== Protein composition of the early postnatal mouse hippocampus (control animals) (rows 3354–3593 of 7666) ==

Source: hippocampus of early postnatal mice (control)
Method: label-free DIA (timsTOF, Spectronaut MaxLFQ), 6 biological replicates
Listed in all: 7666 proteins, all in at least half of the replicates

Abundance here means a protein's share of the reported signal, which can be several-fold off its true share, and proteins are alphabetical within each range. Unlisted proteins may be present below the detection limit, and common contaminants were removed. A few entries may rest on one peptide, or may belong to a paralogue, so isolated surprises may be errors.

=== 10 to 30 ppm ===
5730455P16Rik – Protein Njmu-R1 [Q9CYI0]
Abcb7 – Iron-sulfur clusters transporter ABCB7, mitochondrial [Q61102]
Abcd2 – ATP-binding cassette sub-family D member 2 [Q61285]
Abcf3 – ATP-binding cassette sub-family F member 3 [Q8K268]
Abhd14b – Protein ABHD14B [E9QN99]
Abraxas2 – BRISC complex subunit Abraxas 2 [Q3TCJ1]
Acbd3 – Golgi resident protein GCP60 [Q8BMP6]
Adam10 – Disintegrin and metalloproteinase domain-containing protein 10 [O35598]
Adar – Double-stranded RNA-specific adenosine deaminase [Q99MU3]
Adck1 – AarF domain-containing protein kinase 1 [Q9D0L4]
Adcy2 – Adenylate cyclase type 2 [Q80TL1]
Adgrb2 – Adhesion G protein-coupled receptor B2 [Q8CGM1]
Adprs – ADP-ribosylhydrolase ARH3 [Q8CG72]
Agfg2 – Arf-GAP domain and FG repeat-containing protein 2 [Q80WC7]
Akap9 – A-kinase anchor protein 9 [E9QQ10]
Akr1b10 – Aldo-keto reductase family 1, member B10 (aldose reductase) [D3Z494]
Anapc5 – Anaphase-promoting complex subunit 5 [Q8BTZ4]
Ap3s2 – AP-3 complex subunit sigma-2 [Q8BSZ2]
Apip – Methylthioribulose-1-phosphate dehydratase [Q9WVQ5]
Aqp4 – Aquaporin-4 [P55088]
Arglu1 – Arginine and glutamate-rich protein 1 [Q3UL36]
Arhgdib – Rho GDP-dissociation inhibitor 2 [Q61599]
Arid1a – AT-rich interactive domain-containing protein 1A [A2BH40]
Arpp21 – cAMP-regulated phosphoprotein 21 [Q9DCB4]
Asphd2 – Aspartate beta-hydroxylase domain-containing protein 2 [Q80VP9]
Astn2 – Astrotactin-2 [Q80Z10]
Ate1 – Arginyl-tRNA--protein transferase 1 [A0A1L1SQ41]
Bcap31 – B-cell receptor-associated protein 31 [Q61335]
Bcas2 – Pre-mRNA-splicing factor SPF27 [Q9D287]
Becn1 – Beclin-1 [O88597]
Bnip1 – Vesicle transport protein SEC20 [Q6QD59]
Bpnt2 – Golgi-resident adenosine 3',5'-bisphosphate 3'-phosphatase [Q80V26]
Brd4 – Bromodomain-containing protein 4 [Q9ESU6]
C1qtnf4 – Complement C1q tumor necrosis factor-related protein 4 [Q8R066]
Calcoco1 – Calcium-binding and coiled-coil domain-containing protein 1 [Q8CGU1]
Cald1 – Caldesmon 1 [E9Q0M9]
Carmil3 – Capping protein, Arp2/3 and myosin-I linker protein 3 [Q3UFQ8]
Castor2 – Cytosolic arginine sensor for mTORC1 subunit 2 [Q8CAB8]
Cavin1 – Caveolae-associated protein 1 [O54724]
Ccz1 – Vacuolar fusion protein CCZ1 homolog [Q8C1Y8]
Cdc37l1 – Hsp90 co-chaperone Cdc37-like 1 [Q9CZP7]
Cdh10 – Cadherin-10 [P70408]
Cdk11b – Cyclin-dependent kinase 11B [P24788]
Cdk14 – Cyclin-dependent kinase 14 [O35495]
Cfap418 – Cilia- and flagella-associated protein 418 [Q3UJP5]
Chkb – Choline/ethanolamine kinase [O55229]
Cisd2 – CDGSH iron-sulfur domain-containing protein 2 [Q9CQB5]
Clcn3 – H(+)/Cl(-) exchange transporter 3 [P51791]
Clec2l – C-type lectin domain family 2 member L [P0C7M9]
Cmip – C-Maf-inducing protein [Q9D486]
Cnot3 – CCR4-NOT transcription complex subunit 3 [Q8K0V4]
Coa7 – Cytochrome c oxidase assembly factor 7 [Q921H9]
Cog5 – Conserved oligomeric Golgi complex subunit 5 [Q8C0L8]
Commd7 – COMM domain-containing protein 7 [Q8BG94]
Coq9 – Ubiquinone biosynthesis protein COQ9, mitochondrial [Q8K1Z0]
Cpne3 – Copine-3 [Q8BT60]
Cpsf1 – Cleavage and polyadenylation specificity factor subunit 1 [Q9EPU4]
Cpt1a – Carnitine O-palmitoyltransferase 1, liver isoform [P97742]
Cstf1 – Cleavage stimulation factor subunit 1 [Q99LC2]
Ctnnbl1 – Beta-catenin-like protein 1 [Q9CWL8]
Ctu2 – Cytoplasmic tRNA 2-thiolation protein 2 [Q3U308]
Cyb5r1 – NADH-cytochrome b5 reductase 1 [Q9DB73]
Cyth1 – Cytohesin-1 [Q9QX11]
Cyth3 – Cytohesin-3 [O08967]
Daam2 – Disheveled-associated activator of morphogenesis 2 [Q80U19]
Dcaf6 – DDB1- and CUL4-associated factor 6 [Q9DC22]
Dennd10 – DENN domain-containing protein 10 [Q9D8N2]
Dhx36 – ATP-dependent DNA/RNA helicase DHX36 [Q8VHK9]
Dnajb5 – DnaJ homolog subfamily B member 5 [A2AG30]
Dynlt1 – Dynein light chain Tctex-type 1 [P51807]
Edc3 – Enhancer of mRNA-decapping protein 3 [Q8K2D3]
Eif4e2 – Eukaryotic translation initiation factor 4E type 2 [D3Z729]
Ephx1 – Epoxide hydrolase 1 [Q9D379]
Erlec1 – Endoplasmic reticulum lectin 1 [Q8VEH8]
Extl2 – Exostosin-like 2 [Q9ES89]
Fads1 – Acyl-CoA (8-3)-desaturase [Q920L1]
Fam131b – Protein FAM131B [E9Q8P8]
Fam234b – Protein FAM234B [Q8BYI8]
Fcho2 – F-BAR domain only protein 2 [Q3UQN2]
Fibp – Acidic fibroblast growth factor intracellular-binding protein [Q9JI19]
Fkbp10 – Peptidyl-prolyl cis-trans isomerase FKBP10 [Q61576]
Fkbp1b – Peptidyl-prolyl cis-trans isomerase FKBP1B [Q9Z2I2]
Flrt3 – Leucine-rich repeat transmembrane protein FLRT3 [Q8BGT1]
Fn3krp – Ketosamine-3-kinase [Q8K274]
Fntb – Protein farnesyltransferase subunit beta [Q8K2I1]
Fxn – Frataxin, mitochondrial [O35943]
Fyttd1 – UAP56-interacting factor [Q91Z49]
Gale – UDP-glucose 4-epimerase [Q8R059]
Gan – Gigaxonin [Q8CA72]
Garem1 – GRB2-associated and regulator of MAPK protein [Q3UFT3]
Gcsh – Glycine cleavage system H protein, mitochondrial [Q91WK5]
Gemin5 – Gem-associated protein 5 [Q8BX17]
Ggps1 – Geranylgeranyl pyrophosphate synthase [Q9WTN0]
Glyr1 – Glyoxylate reductase 1 homolog [D3YYT1]
Gm2a – Ganglioside GM2 activator [Q60648]
Gmppa – Mannose-1-phosphate guanylyltransferase regulatory subunit alpha [Q922H4]
Gns – N-acetylglucosamine-6-sulfatase [Q8BFR4]
Golga4 – Golgin subfamily A member 4 [Q91VW5]
Grid1 – Glutamate receptor ionotropic, delta-1 [Q61627]
Grpel1 – GrpE protein homolog 1, mitochondrial [Q99LP6]
H1f10 – H1 histone family, member X [Q80ZM5]
H2-D1 – H-2 class I histocompatibility antigen, D-B alpha chain [P01899]
Hars2 – Histidine--tRNA ligase, mitochondrial [Q99KK9]
Hexa – Beta-hexosaminidase subunit alpha [P29416]
Hint3 – Adenosine 5'-monophosphoramidase HINT3 [Q9CPS6]
Homer3 – Homer protein homolog 3 [Q99JP6]
Iah1 – Isoamyl acetate-hydrolyzing esterase 1 homolog [Q9DB29]
Igsf9b – Protein turtle homolog B [E9PZ19]
Inpp5f – Phosphatidylinositide phosphatase SAC2 [Q8CDA1]
Ints1 – Integrator complex subunit 1 [Q6P4S8]
Ip6k1 – Inositol hexakisphosphate kinase 1 [Q6PD10]
Irf2bpl – Probable E3 ubiquitin-protein ligase IRF2BPL [Q8K3X4]
Iscu – Iron-sulfur cluster assembly enzyme ISCU [Q9D7P6]
Itpr2 – Inositol 1,4,5-trisphosphate-gated calcium channel ITPR2 [Q9Z329]
Itsn2 – Intersectin-2 [Q9Z0R6]
Kcnj3 – G protein-activated inward rectifier potassium channel 1 [P63250]
Kdm1a – Lysine-specific histone demethylase 1A [Q6ZQ88]
Kgd4 – Alpha-ketoglutarate dehydrogenase component 4 [Q9CQX8]
Lamp1 – Lysosome-associated membrane glycoprotein 1 [P11438]
Lamtor2 – Ragulator complex protein LAMTOR2 [Q9JHS3]
Lars2 – Probable leucine--tRNA ligase, mitochondrial [Q8VDC0]
Lsm12 – Protein LSM12 [Q9D0R8]
Lsm6 – U6 snRNA-associated Sm-like protein LSm6 [P62313]
Lsm7 – U6 snRNA-associated Sm-like protein LSm7 [Q9CQQ8]
Lyrm4 – LYR motif-containing protein 4 [Q8K215]
Map4k3 – Mitogen-activated protein kinase kinase kinase kinase 3 [Q99JP0]
Mapk8 – Stress-activated protein kinase JNK [A6P3E4]
Mars2 – Methionine--tRNA ligase, mitochondrial [Q499X9]
Mast3 – Non-specific serine/threonine protein kinase [A0A1D5RM97]
Mrpl13 – Large ribosomal subunit protein uL13m [Q9D1P0]
Mrpl16 – Large ribosomal subunit protein uL16m [Q99N93]
Mrpl2 – Large ribosomal subunit protein uL2m [Q9D773]
Mrpl24 – Large ribosomal subunit protein uL24m [Q9CQ06]
Mrpl4 – Large ribosomal subunit protein uL4m [Q9DCU6]
Mrpl41 – Large ribosomal subunit protein mL41 [Q9CQN7]
Mrpl43 – Large ribosomal subunit protein mL43 [Q99N89]
Mrpl9 – Large ribosomal subunit protein bL9m [Q99N94]
Mrps26 – Small ribosomal subunit protein mS26 [Q80ZS3]
Mrps31 – Small ribosomal subunit protein mS31 [Q61733]
Mrps5 – Small ribosomal subunit protein uS5m [Q99N87]
Mrps7 – Small ribosomal subunit protein uS7m [Q80X85]
Mtnd1 – NADH-ubiquinone oxidoreductase chain 1 [P03888]
Mtrex – Exosome RNA helicase MTR4 [Q9CZU3]
Mtss2 – Protein MTSS 2 [Q6P9S0]
Myh11 – Myosin-11 [A0A2R8VHF9]
Ndufaf3 – NADH dehydrogenase [ubiquinone] 1 alpha subcomplex assembly factor 3 [Q9JKL4]
Ndufaf7 – Protein arginine methyltransferase NDUFAF7, mitochondrial [Q9CWG8]
Neto1 – Neuropilin and tolloid-like protein 1 [Q8R4I7]
Ngly1 – Peptide-N(4)-(N-acetyl-beta-glucosaminyl)asparagine amidase [Q9JI78]
Nptx2 – Neuronal pentraxin-2 [O70340]
Nt5c2 – Cytosolic purine 5'-nucleotidase [Q3V1L4]
Nt5c3b – 7-methylguanosine phosphate-specific 5'-nucleotidase [Q3UFY7]
Nudt5 – ADP-sugar pyrophosphatase [Q9JKX6]
Nxf1 – Nuclear RNA export factor 1 [Q99JX7]
Ogfod1 – Prolyl 3-hydroxylase OGFOD1 [Q3U0K8]
Ostf1 – Osteoclast-stimulating factor 1 [Q62422]
Pde6d – Retinal rod rhodopsin-sensitive cGMP 3',5'-cyclic phosphodiesterase subunit delta [O55057]
Pex19 – Peroxisomal biogenesis factor 19 [Q8VCI5]
Pgs1 – CDP-diacylglycerol--glycerol-3-phosphate 3-phosphatidyltransferase, mitochondrial [Q8BHF7]
Pik3r1 – Phosphatidylinositol 3-kinase regulatory subunit alpha [P26450]
Pja1 – E3 ubiquitin-protein ligase Praja-1 [O55176]
Pnck – Calcium/calmodulin-dependent protein kinase type 1B [Q9QYK9]
Pnkp – Bifunctional polynucleotide phosphatase/kinase [Q9JLV6]
Ppih – Peptidyl-prolyl cis-trans isomerase [A2BGI8]
Pqbp1 – Polyglutamine-binding protein 1 [Q91VJ5]
Prkaa1 – 5'-AMP-activated protein kinase catalytic subunit alpha-1 [Q5EG47]
Prkag2 – 5'-AMP-activated protein kinase subunit gamma-2 [Q91WG5]
Prkcd – Protein kinase C delta type [P28867]
Prpf31 – U4/U6 small nuclear ribonucleoprotein Prp31 [Q8CCF0]
Prrc2b – Protein PRRC2B [F8WHT3]
Prrt3 – Proline-rich transmembrane protein 3 [Q6PE13]
Psmg1 – Proteasome assembly chaperone 1 [Q9JK23]
Ptgfrn – Prostaglandin F2 receptor negative regulator [Q9WV91]
Ptrhd1 – Putative peptidyl-tRNA hydrolase PTRHD1 [D3Z4S3]
QNG1 – Queuosine 5'-phosphate N-glycosylase/hydrolase [G3X8U3]
Rab27a – Ras-related protein Rab-27A [Q9ERI2]
Rad23a – UV excision repair protein RAD23 homolog A [P54726]
Rapgef6 – Rap guanine nucleotide exchange factor (GEF) 6 [B2RUJ6]
Rasgrf2 – Ras-specific guanine nucleotide-releasing factor 2 [P70392]
Rbm10 – RNA-binding protein 10 [Q99KG3]
Rmc1 – Regulator of MON1-CCZ1 complex [Q8VC42]
Rmdn1 – Regulator of microtubule dynamics protein 1 [Q9DCV4]
Rpl34 – Large ribosomal subunit protein eL34 [Q9D1R9]
Rprd1b – Regulation of nuclear pre-mRNA domain-containing protein 1B [Q9CSU0]
Rragd – Ras-related GTP-binding protein D [Q7TT45]
Rrp12 – RRP12-like protein [Q6P5B0]
RtcA – RNA 3'-terminal phosphate cyclase [Q9D7H3]
Rtf1 – RNA polymerase-associated protein RTF1 homolog [A2AQ19]
Rtl8b – CAAX box 1 homolog A (Human) [Q9D1F0]
Rtn4ip1 – NAD(P)H oxidoreductase RTN4IP1, mitochondrial [Q924D0]
S100a16 – Protein S100-A16 [Q9D708]
S100b – Protein S100-B [P50114]
Samhd1 – Deoxynucleoside triphosphate triphosphohydrolase SAMHD1 [Q60710]
Scrib – Protein scribble homolog [Q80U72]
Sf3a2 – Splicing factor 3A subunit 2 [G3UVU2]
Sf3b4 – Splicing factor 3B subunit 4 [Q8QZY9]
Sh3bp4 – SH3 domain-binding protein 4 [Q921I6]
Shfl – Shiftless antiviral inhibitor of ribosomal frameshifting protein homolog [Q8CAK3]
Slc22a23 – Solute carrier family 22 member 23 [Q3UHH2]
Slc24a2 – Sodium/potassium/calcium exchanger 2 [Q8BUN9]
Slc25a25 – Mitochondrial adenyl nucleotide antiporter SLC25A25 [A2ASZ8]
Slc4a7 – Sodium bicarbonate cotransporter 3 [Q8BTY2]
Slc7a14 – Solute carrier family 7 member 14 [Q8BXR1]
Slc9a1 – Sodium/hydrogen exchanger 1 [Q61165]
Sltm – SAFB-like transcription modulator [Q8CH25]
Smad2 – Mothers against decapentaplegic homolog 2 [Q62432]
Snf8 – Vacuolar-sorting protein SNF8 [Q9CZ28]
Snrk – SNF-related serine/threonine-protein kinase [Q8VDU5]
Snrpa – U1 small nuclear ribonucleoprotein A [Q62189]
Snx32 – Sorting nexin-32 [Q80ZJ7]
Sorcs3 – VPS10 domain-containing receptor SorCS3 [Q8VI51]
Sparc – SPARC [P07214]
Sphk2 – Sphingosine kinase 2 [Q9JIA7]
Srsf6 – Serine/arginine-rich splicing factor 6 [Q3TWW8]
Surf4 – Surfeit locus protein 4 [Q64310]
Tango2 – Transport and Golgi organization 2 homolog [P54797]
Tbc1d15 – TBC1 domain family member 15 [Q9CXF4]
Tbc1d9b – TBC1 domain family member 9B [Q5SVR0]
Tbrg4 – FAST kinase domain-containing protein 4 [Q91YM4]
Tfcp2 – Alpha-globin transcription factor CP2 [Q9ERA0]
Tmem63b – Mechanosensitive cation channel TMEM63B [Q3TWI9]
Tomm5 – Mitochondrial import receptor subunit TOM5 homolog [B1AXP6]
Tor1aip1 – Torsin-1A-interacting protein 1 [Q921T2]
Trip11 – Thyroid hormone receptor interactor 11 [E9Q512]
Tspyl4 – Testis-specific Y-encoded-like protein 4 [Q8VD63]
Tsr2 – Pre-rRNA-processing protein TSR2 homolog [Q8C8T8]
Ttc9b – Tetratricopeptide repeat protein 9B [Q9D6E4]
Txlna – Alpha-taxilin [Q6PAM1]
U2af1 – Splicing factor U2AF 35 kDa subunit [Q9D883]
Ube2e2 – Ubiquitin-conjugating enzyme E2 E2 [Q91W82]
Ube2h – Ubiquitin-conjugating enzyme E2 H [P62257]
Ubp1 – Upstream-binding protein 1 [Q811S7]
Ubtd2 – Ubiquitin domain-containing protein 2 [Q6PGH0]
Usp8 – Ubiquitin carboxyl-terminal hydrolase 8 [Q80U87]
Utrn – Utrophin [E9Q6R7]
Vwf – von Willebrand factor [Q8CIZ8]
Wnk1 – Serine/threonine-protein kinase WNK1 [P83741]
Ythdf2 – YTH domain-containing family protein 2 [Q91YT7]
Zbtb18 – Zinc finger and BTB domain-containing protein 18 [Q9WUK6]
Zfyve9 – Zinc finger FYVE domain-containing protein [A2A8R0]